## Plasmodium falciparum nuclear proteins captured by a hepta-acetylated histone H2A.Z tail peptide

H2A.Z is a histone variant that, paired with H2B.Z, occupies intergenic regions of P. falciparum euchromatin. Biotinylated H2A.Z tail peptides acetylated at seven lysines (K11, K15, K19, K25, K28, K30 and K35) were incubated with native nuclear extract from mixed asexual blood-stage parasites. What they captured was compared with the capture by unmodified H2A.Z peptide.

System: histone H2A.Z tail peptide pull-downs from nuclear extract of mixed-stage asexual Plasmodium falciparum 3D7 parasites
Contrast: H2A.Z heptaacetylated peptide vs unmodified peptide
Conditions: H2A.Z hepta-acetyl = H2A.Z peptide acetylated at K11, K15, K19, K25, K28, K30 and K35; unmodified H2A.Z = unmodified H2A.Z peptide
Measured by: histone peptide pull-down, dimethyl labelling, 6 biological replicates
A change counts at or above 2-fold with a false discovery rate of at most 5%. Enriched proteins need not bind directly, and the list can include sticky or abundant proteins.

Of 211 proteins tested, 10 were enriched.

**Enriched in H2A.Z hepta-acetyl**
id	protein	fold	replicates_agreeing
PF3D7_1124300	Uncharacterized protein	26×	6/6
PF3D7_1212900	Bromodomain protein 2, putative	19×	6/6
PF3D7_1033700	Bromodomain protein 1	16×	6/6
PF3D7_1234100	Bromodomain protein, putative	13×	2/2
PF3D7_0409400	Chaperone protein DnaJ	3.2×	5/5
PF3D7_1211400	Heat shock protein DNAJ homologue Pfj4	2.9×	6/6
PF3D7_1437900	HSP40, subfamily A	2.6×	6/6
PF3D7_0807000	YEATS domain-containing protein, putative	2.5×	4/4
PF3D7_1362200	RuvB-like helicase	2.4×	6/6
PF3D7_0501100		2.4×	6/6

Three bromodomain proteins are among the top binders: BDP1, BDP2 and a further putative bromodomain protein (PF3D7_1234100). The BDP1/BDP2 partner PF3D7_1124300 is the most enriched protein of all. A YEATS-domain protein, another family of acetyl-lysine readers, is also enriched, and so are several DnaJ/HSP40 chaperones. The replicates are forward and label-swapped reverse pull-downs in pairs from the same nuclear extract, so the six replicates come from three extracts.